# Cytoskeleton associated protein (TCDM_07220) in Trypanosoma cruzi

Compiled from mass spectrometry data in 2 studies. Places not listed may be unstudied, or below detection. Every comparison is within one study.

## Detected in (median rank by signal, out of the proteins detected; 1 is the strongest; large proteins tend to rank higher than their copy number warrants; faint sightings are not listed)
- cultured cells	rank 1700 of 3700 (1 study)
- cultured cells (Trypanosoma cruzi with Rattus norvegicus)	rank 1700 of 3100 (1 study)

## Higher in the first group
- metacyclic trypomastigotes vs epimastigotes [Trypanosoma cruzi Sylvio X10 metacyclic trypomastigotes purified from culture vs Trypanosoma cruzi Sylvio X10 epimastigotes from axenic culture]: 2.2× (n=4)
- amastigotes vs epimastigotes [Trypanosoma cruzi Sylvio X10 amastigotes purified from infected H9-C2 cardiomyocyte cultures vs Trypanosoma cruzi Sylvio X10 epimastigotes from axenic culture]: 5.4× (n=4)
- cell-derived trypomastigotes vs epimastigotes [Trypanosoma cruzi Sylvio X10 cell culture-derived trypomastigotes from infected H9-C2 cardiomyocyte cultures vs Trypanosoma cruzi Sylvio X10 epimastigotes from axenic culture]: 2.5× (n=4)